**ZEAMMB73_Zm00001d029708, Glutathione S-transferase GST 30 in Zea mays [Q9FQA9]**

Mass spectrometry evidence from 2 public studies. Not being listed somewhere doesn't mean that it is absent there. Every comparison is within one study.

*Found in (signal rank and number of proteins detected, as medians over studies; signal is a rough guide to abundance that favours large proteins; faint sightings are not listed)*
  callus: no. 840 of 1400 (1 study)
  root: no. 1500 of 2200 (1 study)

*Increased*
  callus induced from immature embryo (one month) vs immature embryo, in callus induced in culture from immature zygotic embryos of maize Tuxpeño VS-535 vs immature zygotic embryos of maize Tuxpeño VS-535: quantified only in Callus from immature (n=3)
  mature embryo vs immature embryo, in mature zygotic embryos of maize Tuxpeño VS-535 vs immature zygotic embryos of maize Tuxpeño VS-535: quantified only in Mature embryo (n=3)